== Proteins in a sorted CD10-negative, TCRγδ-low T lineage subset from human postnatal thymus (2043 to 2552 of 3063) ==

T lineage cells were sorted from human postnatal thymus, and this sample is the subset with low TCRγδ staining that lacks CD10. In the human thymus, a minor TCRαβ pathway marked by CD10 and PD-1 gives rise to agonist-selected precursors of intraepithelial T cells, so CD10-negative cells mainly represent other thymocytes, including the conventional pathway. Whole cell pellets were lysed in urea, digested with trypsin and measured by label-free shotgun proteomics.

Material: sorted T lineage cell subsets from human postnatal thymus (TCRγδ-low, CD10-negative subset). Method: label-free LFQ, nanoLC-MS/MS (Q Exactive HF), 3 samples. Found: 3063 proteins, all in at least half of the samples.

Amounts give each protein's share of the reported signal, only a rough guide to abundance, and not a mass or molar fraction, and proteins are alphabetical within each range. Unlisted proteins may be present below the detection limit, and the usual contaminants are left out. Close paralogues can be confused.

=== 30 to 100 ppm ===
AKAP8 (A-kinase anchor protein 8); CD74 (HLA class II histocompatibility antigen gamma chain); GORASP2 (Golgi reassembly-stacking protein 2); MAP2K6 (Dual specificity mitogen-activated protein kinase kinase 6); NACC1 (Nucleus accumbens-associated protein 1); SCLY (Selenocysteine lyase); SELENOF (Selenoprotein F); SPN (Leukosialin); SS18 (Protein SSXT); TOX2 (TOX high mobility group box family member 2); VAMP2 (Vesicle-associated membrane protein 2).

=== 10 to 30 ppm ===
AAK1 (AP2-associated protein kinase 1); AARSD1 (Alanyl-tRNA editing protein Aarsd1); AASDHPPT (L-aminoadipate-semialdehyde dehydrogenase-phosphopantetheinyl transferase); AATF (Protein AATF); ACAP2 (Arf-GAP with coiled-coil, ANK repeat and PH domain-containing protein 2); ACSF3 (Malonate--CoA ligase ACSF3, mitochondrial); ACTR1B (Beta-centractin); ADAM10 (Disintegrin and metalloproteinase domain-containing protein 10); ADGRE5 (Adhesion G protein-coupled receptor E5); ADI1 (Acireductone dioxygenase); ADPGK (ADP-dependent glucokinase); AGFG1 (Arf-GAP domain and FG repeat-containing protein 1); AGL (Glycogen debranching enzyme); AGPS (Alkyldihydroxyacetonephosphate synthase, peroxisomal); AHCTF1 (Protein ELYS); AKAP13 (A-kinase anchor protein 13); AKAP17A (A-kinase anchor protein 17A); AKT2 (RAC-beta serine/threonine-protein kinase); ALDH2 (Aldehyde dehydrogenase, mitochondrial); ALKBH5 (RNA demethylase ALKBH5); ANKRD13A (Ankyrin repeat domain-containing protein 13A); ANXA4 (Annexin A4); AP1G1 (AP-1 complex subunit gamma-1); AP2A1 (AP-2 complex subunit alpha-1); ARF3 (ADP-ribosylation factor 3).
ARFGAP1 (ADP-ribosylation factor GTPase-activating protein 1); ARFGAP2 (ADP-ribosylation factor GTPase-activating protein 2); ARFIP1 (Arfaptin-1); ARHGAP27 (Rho GTPase-activating protein 27); ARL1 (ADP-ribosylation factor-like protein 1); ARL2BP (ADP-ribosylation factor-like protein 2-binding protein); ARL3 (ADP-ribosylation factor-like protein 3); ARL6IP4 (ADP-ribosylation factor-like protein 6-interacting protein 4); ARPP19 (cAMP-regulated phosphoprotein 19); ARRB1 (Beta-arrestin-1); ARRB2 (Beta-arrestin-2); ARSA (Arylsulfatase A); ASAH1 (Acid ceramidase); ATF7IP (Activating transcription factor 7-interacting protein 1); ATG4B (Cysteine protease ATG4B); ATP2B4 (Plasma membrane calcium-transporting ATPase 4); ATP6V0D1 (V-type proton ATPase subunit d 1); ATP6V1E1 (V-type proton ATPase subunit E 1); BABAM2 (BRISC and BRCA1-A complex member 2); BACH2 (Transcription regulator protein BACH2); BAG6 (Large proline-rich protein BAG6); BCKDHA (2-oxoisovalerate dehydrogenase subunit alpha, mitochondrial); BDH1 (D-beta-hydroxybutyrate dehydrogenase, mitochondrial); BID (BH3-interacting domain death agonist); BMS1 (Ribosome biogenesis protein BMS1 homolog).
BOD1L1 (Biorientation of chromosomes in cell division protein 1-like 1); BOP1 (Ribosome biogenesis protein BOP1); BPTF (Nucleosome-remodeling factor subunit BPTF); BRD3 (Bromodomain-containing protein 3); BSG (Basigin); C11orf68 (UPF0696 protein C11orf68); C11orf98 (Uncharacterized protein C11orf98); CAMK1D/CAMK1 (Calcium/calmodulin-dependent protein kinase type 1D); CAMK2G (Calcium/calmodulin-dependent protein kinase type II subunit gamma); CASP2 (Caspase-2); CASP4 (Caspase-4); CASP6 (Caspase-6); CCDC186 (Coiled-coil domain-containing protein 186); CCDC47 (PAT complex subunit CCDC47); CCDC50 (Coiled-coil domain-containing protein 50); CCDC86 (Coiled-coil domain-containing protein 86); CD1B (T-cell surface glycoprotein CD1b); CD2 (T-cell surface antigen CD2); CD2BP2 (CD2 antigen cytoplasmic tail-binding protein 2); CDC42SE2 (CDC42 small effector protein 2); CDC73 (Parafibromin); CDK1 (Cyclin-dependent kinase 1); CDK2 (Cyclin-dependent kinase 2); CDK5 (Cyclin-dependent kinase 5); CDK9 (Cyclin-dependent kinase 9).
CEBPZ (CCAAT/enhancer-binding protein zeta); CEP170 (Centrosomal protein of 170 kDa); CETN2 (Centrin-2); CFAP20 (Cilia- and flagella-associated protein 20); CHD8/CHD9/CHD7 (Chromodomain-helicase-DNA-binding protein 8); CHMP2A (Charged multivesicular body protein 2a); CHMP7 (Charged multivesicular body protein 7); CISD2 (CDGSH iron-sulfur domain-containing protein 2); CLIC4 (Chloride intracellular channel protein 4); CLNS1A (Methylosome subunit pICln); CNOT3 (CCR4-NOT transcription complex subunit 3); CNOT7 (CCR4-NOT transcription complex subunit 7); CNOT9 (CCR4-NOT transcription complex subunit 9); COASY (Bifunctional coenzyme A synthase); COMMD3 (COMM domain-containing protein 3); COMMD9 (COMM domain-containing protein 9); COPS7B (COP9 signalosome complex subunit 7b); CORO1B (Coronin-1B); CPOX (Oxygen-dependent coproporphyrinogen-III oxidase, mitochondrial); CPSF4 (Cleavage and polyadenylation specificity factor subunit 4); CPT1A (Carnitine O-palmitoyltransferase 1, liver isoform); CSNK1A1/CSNK1A1L (Casein kinase I isoform alpha); CSNK2A2 (Casein kinase II subunit alpha'); CTSW (Cathepsin W); CTSZ (Cathepsin Z).
CTTN (Src substrate cortactin); CWC27 (Spliceosome-associated protein CWC27 homolog); CXXC1 (CXXC-type zinc finger protein 1); CYB5R1 (NADH-cytochrome b5 reductase 1); DAD1 (Dolichyl-diphosphooligosaccharide--protein glycosyltransferase subunit DAD1); DAXX (Death domain-associated protein 6); DBT (Lipoamide acyltransferase component of branched-chain alpha-keto acid dehydrogenase complex, mitochondrial); DCAF8 (DDB1- and CUL4-associated factor 8); DCTD (Deoxycytidylate deaminase); DCTN4 (Dynactin subunit 4); DCUN1D1 (DCN1-like protein 1); DDX27 (Probable ATP-dependent RNA helicase DDX27); DDX47 (Probable ATP-dependent RNA helicase DDX47); DDX50 (ATP-dependent RNA helicase DDX50); DENND1C (DENN domain-containing protein 1C); DENND2D (DENN domain-containing protein 2D); DERA (Deoxyribose-phosphate aldolase); DERPC (Decreased expression in renal and prostate cancer protein); DGKZ (Diacylglycerol kinase zeta); DHRS4 (Dehydrogenase/reductase SDR family member 4); DHRS7 (Dehydrogenase/reductase SDR family member 7); DHX36 (ATP-dependent DNA/RNA helicase DHX36); DHX38 (Pre-mRNA-splicing factor ATP-dependent RNA helicase PRP16); DHX8 (ATP-dependent RNA helicase DHX8); DIMT1 (Dimethyladenosine transferase).
DLGAP4 (Disks large-associated protein 4); DNAJC13 (DnaJ homolog subfamily C member 13); DNTTIP2 (Deoxynucleotidyltransferase terminal-interacting protein 2); DPM1 (Dolichol-phosphate mannosyltransferase subunit 1); DPP9 (Dipeptidyl peptidase 9); DRG2 (Developmentally-regulated GTP-binding protein 2); DTX3L (E3 ubiquitin-protein ligase DTX3L); DYNLRB1 (Dynein light chain roadblock-type 1); DYRK1A (Dual specificity tyrosine-phosphorylation-regulated kinase 1A); EBNA1BP2 (Probable rRNA-processing protein EBP2); ECI2 (Enoyl-CoA delta isomerase 2); EHMT1 (Histone-lysine N-methyltransferase EHMT1); EIF1B (Eukaryotic translation initiation factor 1b); EIF2B5 (Translation initiation factor eIF2B subunit epsilon); EIF4EBP2 (Eukaryotic translation initiation factor 4E-binding protein 2); EIPR1 (EARP and GARP complex-interacting protein 1); ELAC2 (Zinc phosphodiesterase ELAC protein 2); EMG1 (Ribosomal RNA small subunit methyltransferase NEP1); EML3 (Echinoderm microtubule-associated protein-like 3); ERBIN (Erbin); ERO1A (ERO1-like protein alpha); EVI2B (Protein EVI2B); EXOC8 (Exocyst complex component 8); EXOSC1 (Exosome complex component CSL4); EXOSC2 (Exosome complex component RRP4).
EXOSC5 (Exosome complex component RRP46); EXOSC7 (Exosome complex component RRP42); EXOSC9 (Exosome complex component RRP45); FAHD2A/FAHD2B (Oxaloacetate tautomerase FAHD2A, mitochondrial); FAM136A (Protein FAM136A); FAM169A (Soluble lamin-associated protein of 75 kDa); FAM81B (Protein FAM81B); FANCD2 (Fanconi anemia group D2 protein); FKBP8 (Peptidyl-prolyl cis-trans isomerase FKBP8); FLI1 (Friend leukemia integration 1 transcription factor); FTSJ3 (pre-rRNA 2'-O-ribose RNA methyltransferase FTSJ3); FXR1 (RNA-binding protein FXR1); GABPB1 (GA-binding protein subunit beta-1); GALT (Galactose-1-phosphate uridylyltransferase); GAMT (Guanidinoacetate N-methyltransferase); GCA (Grancalcin); GCLC (Glutamate--cysteine ligase catalytic subunit); GET4 (Golgi to ER traffic protein 4 homolog); GIGYF2 (GRB10-interacting GYF protein 2); GIT1 (ARF GTPase-activating protein GIT1); GLB1 (Beta-galactosidase); GLRX5 (Glutaredoxin-related protein 5, mitochondrial); GLTP (Glycolipid transfer protein); GMDS (GDP-mannose 4,6 dehydratase); GMFB (Glia maturation factor beta).
GNL3 (Guanine nucleotide-binding protein-like 3); GPALPP1 (GPALPP motifs-containing protein 1); GPKOW (G-patch domain and KOW motifs-containing protein); GRK6 (G protein-coupled receptor kinase 6); GSK3B (Glycogen synthase kinase-3 beta); GTF2A1 (Transcription initiation factor IIA subunit 1); GTF2B (Transcription initiation factor IIB); GTF2E2 (Transcription initiation factor IIE subunit beta); GTF3C1 (General transcription factor 3C polypeptide 1); GTF3C4 (General transcription factor 3C polypeptide 4); GTF3C5 (General transcription factor 3C polypeptide 5); HDAC7 (Histone deacetylase 7); HDDC3 (Guanosine-3',5'-bis(diphosphate) 3'-pyrophosphohydrolase MESH1); HDHD5 (Haloacid dehalogenase-like hydrolase domain-containing 5); HERC4 (Probable E3 ubiquitin-protein ligase HERC4); HEXIM1 (Protein HEXIM1); HLA-DRB1 (HLA class II histocompatibility antigen, DRB1 beta chain); HLA-E (HLA class I histocompatibility antigen, alpha chain E); HMCES (Abasic site processing protein HMCES); HMG20A (High mobility group protein 20A); HOOK3 (Protein Hook homolog 3); HSDL2 (Hydroxysteroid dehydrogenase-like protein 2); HSPBP1 (Hsp70-binding protein 1); IFIT5 (Interferon-induced protein with tetratricopeptide repeats 5); IFITM1/IFITM2/IFITM3 (Interferon-induced transmembrane protein 1).
IGF2BP3 (Insulin-like growth factor 2 mRNA-binding protein 3); IGF2R (Cation-independent mannose-6-phosphate receptor); IKBKB (Inhibitor of nuclear factor kappa-B kinase subunit beta); INPP5B (Type II inositol 1,4,5-trisphosphate 5-phosphatase); INTS13 (Integrator complex subunit 13); IPO8 (Importin-8); IRAK4 (Interleukin-1 receptor-associated kinase 4); IRGQ (Immunity-related GTPase family Q protein); ISG20 (Interferon-stimulated gene 20 kDa protein); ISOC1 (Isochorismatase domain-containing protein 1); ISYNA1 (Inositol-3-phosphate synthase 1); KAT8 (Histone acetyltransferase KAT8); KDM4B (Lysine-specific demethylase 4B); KPNA2 (Importin subunit alpha-1); LACTB (Serine beta-lactamase-like protein LACTB, mitochondrial); LANCL2 (LanC-like protein 2); LAS1L (Ribosomal biogenesis protein LAS1L); LEMD2 (LEM domain-containing protein 2); LEMD3 (Inner nuclear membrane protein Man1); LIG1 (DNA ligase 1); LIMS1 (LIM and senescent cell antigen-like-containing domain protein 1); LPP (Lipoma-preferred partner); LRRC40 (Leucine-rich repeat-containing protein 40); M6PR (Cation-dependent mannose-6-phosphate receptor); MAGT1 (Dolichyl-diphosphooligosaccharide--protein glycosyltransferase subunit MAGT1).
MAK16 (Protein MAK16 homolog); MAP2K4 (Dual specificity mitogen-activated protein kinase kinase 4); MAPK13 (Mitogen-activated protein kinase 13); MAPK3 (Mitogen-activated protein kinase 3); MAPKAPK2 (MAP kinase-activated protein kinase 2); MBD1 (Methyl-CpG-binding domain protein 1); MCCC1 (Methylcrotonoyl-CoA carboxylase subunit alpha, mitochondrial); MCFD2 (Multiple coagulation factor deficiency protein 2); MCMBP (Mini-chromosome maintenance complex-binding protein); MDC1 (Mediator of DNA damage checkpoint protein 1); MDP1 (Magnesium-dependent phosphatase 1); MEPCE (7SK snRNA methylphosphate capping enzyme); MIA3 (Transport and Golgi organization protein 1 homolog); MICOS13 (MICOS complex subunit MIC13); MIEN1 (Migration and invasion enhancer 1); MMS19 (MMS19 nucleotide excision repair protein homolog); MMUT (Methylmalonyl-CoA mutase, mitochondrial); MORF4L1 (Mortality factor 4-like protein 1); MPG (DNA-3-methyladenine glycosylase); MRPL15 (Large ribosomal subunit protein uL15m); MRPL24 (Large ribosomal subunit protein uL24m); MRPL46 (Large ribosomal subunit protein mL46); MRPL50 (Large ribosomal subunit protein mL50); MRPS23 (Small ribosomal subunit protein mS23); MRPS27 (Small ribosomal subunit protein mS27).
MT-CO1 (Cytochrome c oxidase subunit 1); MTMR1 (Phosphatidylinositol-3-phosphate phosphatase MTMR1); MYCBP2 (E3 ubiquitin-protein ligase MYCBP2); NAA50 (N-alpha-acetyltransferase 50); NAB2 (NGFI-A-binding protein 2); NAGA (Alpha-N-acetylgalactosaminidase); NAPRT (Nicotinate phosphoribosyltransferase); NCAPD2 (Condensin complex subunit 1); NCBP2 (Nuclear cap-binding protein subunit 2); NCOR1 (Nuclear receptor corepressor 1); NCSTN (Nicastrin); NDUFA2 (NADH dehydrogenase [ubiquinone] 1 alpha subcomplex subunit 2); NDUFA6 (NADH dehydrogenase [ubiquinone] 1 alpha subcomplex subunit 6); NDUFB4 (NADH dehydrogenase [ubiquinone] 1 beta subcomplex subunit 4); NDUFB8 (NADH dehydrogenase [ubiquinone] 1 beta subcomplex subunit 8, mitochondrial); NDUFC2 (NADH dehydrogenase [ubiquinone] 1 subunit C2); NDUFS7 (NADH dehydrogenase [ubiquinone] iron-sulfur protein 7, mitochondrial); NEK7 (Serine/threonine-protein kinase Nek7); NELFA (Negative elongation factor A); NELFCD (Negative elongation factor C/D); NFKB2 (Nuclear factor NF-kappa-B p100 subunit); NIF3L1 (NIF3-like protein 1); NIP7 (60S ribosome subunit biogenesis protein NIP7 homolog); NIPSNAP2 (Protein NipSnap homolog 2); NOC2L (Nucleolar complex protein 2 homolog).
NOL11 (Nucleolar protein 11); NOL6 (Nucleolar protein 6); NOMO1/NOMO3/NOMO2 (BOS complex subunit NOMO1); NOP16 (Nucleolar protein 16); NPC2 (NPC intracellular cholesterol transporter 2); NPM3 (Nucleoplasmin-3); NRDC (Nardilysin); NT5C (5'(3')-deoxyribonucleotidase, cytosolic type); NT5C2 (Cytosolic purine 5'-nucleotidase); NTPCR (Cancer-related nucleoside-triphosphatase); NUB1 (NEDD8 ultimate buster 1); NUDT3 (Diphosphoinositol polyphosphate phosphohydrolase 1); OARD1 (ADP-ribose glycohydrolase OARD1); OPTN (Optineurin); OTULIN (Ubiquitin thioesterase otulin); PACS1 (Phosphofurin acidic cluster sorting protein 1); PAF1 (RNA polymerase II-associated factor 1 homolog); PAK1 (Serine/threonine-protein kinase PAK 1); PALM2AKAP2 (PALM2-AKAP2 fusion protein); PARP9 (Protein mono-ADP-ribosyltransferase PARP9); PCID2 (PCI domain-containing protein 2); PCK2 (Phosphoenolpyruvate carboxykinase [GTP], mitochondrial); PCM1 (Pericentriolar material 1 protein); PCYT1A (Choline-phosphate cytidylyltransferase A); PDLIM2 (PDZ and LIM domain protein 2).
PDLIM5 (PDZ and LIM domain protein 5); PDP1 ([Pyruvate dehydrogenase [acetyl-transferring]]-phosphatase 1, mitochondrial); PDXK (Pyridoxal kinase); PECAM1 (Platelet endothelial cell adhesion molecule); PEX19 (Peroxisomal biogenesis factor 19); PGAM5 (Serine/threonine-protein phosphatase PGAM5, mitochondrial); PGRMC2 (Membrane-associated progesterone receptor component 2); PHAX (Phosphorylated adapter RNA export protein); PHF14 (PHD finger protein 14); PICALM (Phosphatidylinositol-binding clathrin assembly protein); PIK3C3 (Phosphatidylinositol 3-kinase catalytic subunit type 3); PLEKHF2 (Pleckstrin homology domain-containing family F member 2); PNPT1 (Polyribonucleotide nucleotidyltransferase 1, mitochondrial); POLD1 (DNA polymerase delta catalytic subunit); POLDIP2 (Polymerase delta-interacting protein 2); POLR1C (DNA-directed RNA polymerases I and III subunit RPAC1); POLR2G (DNA-directed RNA polymerase II subunit RPB7); POLR2J/POLR2J3/POLR2J2 (DNA-directed RNA polymerase II subunit RPB11-a); POR (NADPH--cytochrome P450 reductase); PPIF (Peptidyl-prolyl cis-trans isomerase F, mitochondrial); PPIG (Peptidyl-prolyl cis-trans isomerase G); PPIL1 (Peptidyl-prolyl cis-trans isomerase-like 1); PPIL4 (Peptidyl-prolyl cis-trans isomerase-like 4); PPP1CC (Serine/threonine-protein phosphatase PP1-gamma catalytic subunit); PPP1R9B (Neurabin-2).
PPP2R1B (Serine/threonine-protein phosphatase 2A 65 kDa regulatory subunit A beta isoform); PPP2R5A (Serine/threonine-protein phosphatase 2A 56 kDa regulatory subunit alpha isoform); PPP2R5C (Serine/threonine-protein phosphatase 2A 56 kDa regulatory subunit gamma isoform); PPP3CB (Serine/threonine-protein phosphatase 2B catalytic subunit beta isoform); PPP3R1 (Calcineurin subunit B type 1); PRKAG1 (5'-AMP-activated protein kinase subunit gamma-1); PRKAR2A (cAMP-dependent protein kinase type II-alpha regulatory subunit); PRKRA (Interferon-inducible double-stranded RNA-dependent protein kinase activator A); PRUNE1 (Exopolyphosphatase PRUNE1); PSAT1 (Phosphoserine aminotransferase); PSD4 (PH and SEC7 domain-containing protein 4); PSME3IP1 (PSME3-interacting protein); PSPH (Phosphoserine phosphatase); PTCD3 (Small ribosomal subunit protein mS39); PTER (N-acetyltaurine hydrolase); PTGES2 (Prostaglandin E synthase 2); PTP4A2 (Protein tyrosine phosphatase type IVA 2); PUS1 (Pseudouridylate synthase 1 homolog); PWP2 (Periodic tryptophan protein 2 homolog); PXN (Paxillin); QKI (KH domain-containing RNA-binding protein QKI); QNG1 (Queuosine 5'-phosphate N-glycosylase/hydrolase); RAB18 (Ras-related protein Rab-18); RAB21 (Ras-related protein Rab-21); RAB27A (Ras-related protein Rab-27A).
RAB43 (Ras-related protein Rab-43); RAB5A (Ras-related protein Rab-5A); RAB5B (Ras-related protein Rab-5B); RABIF (Guanine nucleotide exchange factor MSS4); RALA/RALB (Ras-related protein Ral-A); RAP1A (Ras-related protein Rap-1A); RAP2C/RAP2B/RAP2A (Ras-related protein Rap-2c); RASA2 (Ras GTPase-activating protein 2); RASSF2 (Ras association domain-containing protein 2); RASSF5 (Ras association domain-containing protein 5); RBBP5 (Retinoblastoma-binding protein 5); RBBP6 (E3 ubiquitin-protein ligase RBBP6); RBBP9 (Serine hydrolase RBBP9); RBM26 (RNA-binding protein 26); RBM28 (RNA-binding protein 28); RBM33 (RNA-binding protein 33); RBM38/RBM24 (RNA-binding protein 38); RBM42 (RNA-binding protein 42); RBM5 (RNA-binding protein 5); RCN1 (Reticulocalbin-1); RER1 (Protein RER1); RFC1 (Replication factor C subunit 1); RFC3 (Replication factor C subunit 3); RGS14 (Regulator of G-protein signaling 14); RGS3 (Regulator of G-protein signaling 3).
RHOT2 (Mitochondrial Rho GTPase 2); RIPOR2 (Rho family-interacting cell polarization regulator 2); RMDN1 (Regulator of microtubule dynamics protein 1); RNF126 (E3 ubiquitin-protein ligase RNF126); RPE (Ribulose-phosphate 3-epimerase); RPF2 (Ribosome production factor 2 homolog); RPL7L1 (Ribosomal protein uL30-like); RRBP1 (Ribosome-binding protein 1); RRP12 (RRP12-like protein); RRP15 (RRP15-like protein); RRP1B (Ribosomal RNA processing protein 1 homolog B); RRP9 (U3 small nucleolar RNA-interacting protein 2); RRS1 (Ribosome biogenesis regulatory protein homolog); RTCA (RNA 3'-terminal phosphate cyclase); RTF2 (Replication termination factor 2); RUNX1 (Runt-related transcription factor 1); RYBP (RING1 and YY1-binding protein); S100A8 (Protein S100-A8); SAMD1 (Sterile alpha motif domain-containing protein 1); SAP130 (Histone deacetylase complex subunit SAP130); SARDH (Sarcosine dehydrogenase, mitochondrial); SCAF1 (Splicing factor, arginine/serine-rich 19); SCAF11 (Protein SCAF11); SCAMP2 (Secretory carrier-associated membrane protein 2); SCAMP3 (Secretory carrier-associated membrane protein 3).
SCO1 (Protein SCO1 homolog, mitochondrial); SDF2L1 (Stromal cell-derived factor 2-like protein 1); SEC61B (Protein transport protein Sec61 subunit beta); SEC62 (Translocation protein SEC62); SERPINB8 (Serpin B8); SH3GLB1 (Endophilin-B1); SHFL (Shiftless antiviral inhibitor of ribosomal frameshifting protein); SIPA1 (Signal-induced proliferation-associated protein 1); SKAP2 (Src kinase-associated phosphoprotein 2); SKIC2 (Superkiller complex protein 2); SKIC3 (Superkiller complex protein 3); SLAIN2 (SLAIN motif-containing protein 2); SLC35A4 (SLC35A4 upstream open reading frame protein); SLC4A1AP (Kanadaptin); SLK (STE20-like serine/threonine-protein kinase); SMARCA2 (SWI/SNF-related matrix-associated actin-dependent regulator of chromatin subfamily A member 2); SMG1 (Serine/threonine-protein kinase SMG1); SNAP29 (Synaptosomal-associated protein 29); SNX5 (Sorting nexin-5); SORD (Sorbitol dehydrogenase); SP100 (Nuclear autoantigen Sp-100); SP4 (Transcription factor Sp4); SPAG7 (Sperm-associated antigen 7); SREK1 (Splicing regulatory glutamine/lysine-rich protein 1); SRPK2 (SRSF protein kinase 2).
SSBP2/SSBP3/SSBP4 (Single-stranded DNA-binding protein 2); SSU72 (RNA polymerase II subunit A C-terminal domain phosphatase SSU72); STAG1 (Cohesin subunit SA-1); SZRD1 (SUZ RNA-binding domain-containing); TAF10 (Transcription initiation factor TFIID subunit 10); TAOK3 (Serine/threonine-protein kinase TAO3); TBC1D15 (TBC1 domain family member 15); TBCC (Tubulin-specific chaperone C); TBL3 (Transducin beta-like protein 3); TEX10 (Testis-expressed protein 10); TFG (Protein TFG); TFRC (Transferrin receptor protein 1); THOC7 (THO complex subunit 7); TIMM50 (Mitochondrial import inner membrane translocase subunit TIM50); TIMM8B (Mitochondrial import inner membrane translocase subunit Tim8 B); TLE5 (TLE family member 5); TM9SF2 (Transmembrane 9 superfamily member 2); TMA16 (Translation machinery-associated protein 16); TMED4 (Transmembrane emp24 domain-containing protein 4); TMED5 (Transmembrane emp24 domain-containing protein 5); TMEM109 (Voltage-gated monoatomic cation channel TMEM109); TMEM205 (Transmembrane protein 205); TMEM33 (Transmembrane protein 33); TMT1A (Thiol S-methyltransferase TMT1A); TMX4 (Thioredoxin-related transmembrane protein 4).
TOM1 (Target of Myb1 membrane trafficking protein); TOMM6 (Mitochondrial import receptor subunit TOM6 homolog); TRAPPC3 (Trafficking protein particle complex subunit 3); TRAPPC8 (Trafficking protein particle complex subunit 8); TRAT1 (T-cell receptor-associated transmembrane adapter 1); TRMT10C (tRNA methyltransferase 10 homolog C); TRMT112 (Multifunctional methyltransferase subunit TRM112-like protein); TRMT6 (tRNA (adenine(58)-N(1))-methyltransferase non-catalytic subunit TRM6); TSC22D4 (TSC22 domain family protein 4); TSFM (Elongation factor Ts, mitochondrial); TXLNA (Alpha-taxilin); TXNRD2 (Thioredoxin reductase 2, mitochondrial); UBE2E1/UBE2E2/UBE2E3 (Ubiquitin-conjugating enzyme E2 E1); UBE2H (Ubiquitin-conjugating enzyme E2 H); UBE2R2 (Ubiquitin-conjugating enzyme E2 R2); UBE3A (Ubiquitin-protein ligase E3A); UBL5 (Ubiquitin-like protein 5); UBQLN4 (Ubiquilin-4); UBR1 (E3 ubiquitin-protein ligase UBR1); UBXN4 (UBX domain-containing protein 4); UFD1 (Ubiquitin recognition factor in ER-associated degradation protein 1); UNC45A (Protein unc-45 homolog A); UQCRQ (Cytochrome b-c1 complex subunit 8); UROD (Uroporphyrinogen decarboxylase); USP4 (Ubiquitin carboxyl-terminal hydrolase 4).
VCL (Vinculin); VEZF1 (Vascular endothelial zinc finger 1); VPS13C (Intermembrane lipid transfer protein VPS13C); VPS25 (Vacuolar protein-sorting-associated protein 25); VPS26B (Vacuolar protein sorting-associated protein 26B); VPS28 (Vacuolar protein sorting-associated protein 28 homolog); VPS36 (Vacuolar protein-sorting-associated protein 36); VPS4A (Vacuolar protein sorting-associated protein 4A); WBP11 (WW domain-binding protein 11); WDR26 (WD repeat-containing protein 26); WDR3 (WD repeat-containing protein 3); WDR43 (WD repeat-containing protein 43); WDR75 (WD repeat-containing protein 75); XPC (DNA repair protein complementing XP-C cells); XPO4 (Exportin-4); XRCC1 (DNA repair protein XRCC1); YKT6 (Synaptobrevin homolog YKT6); YTHDF3 (YTH domain-containing family protein 3); ZFP91 (E3 ubiquitin-protein ligase ZFP91); ZMAT2 (Zinc finger matrin-type protein 2); ZMYM3 (Zinc finger MYM-type protein 3); ZNF143 (Zinc finger protein 143); ZNF384 (Zinc finger protein 384); ZNF830 (Zinc finger protein 830).